Ctse Cathepsin E, Rattus norvegicus [P16228]

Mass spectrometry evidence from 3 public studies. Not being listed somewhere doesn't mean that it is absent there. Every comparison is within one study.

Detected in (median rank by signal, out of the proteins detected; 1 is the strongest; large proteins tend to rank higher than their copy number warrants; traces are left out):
  blood  no. 340 of 1400 (1 study)
  spleen  no. 740 of 2600 (1 study)
  thymus  no. 1800 of 3800 (1 study)

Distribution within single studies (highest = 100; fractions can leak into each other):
  spleen 100, lung 11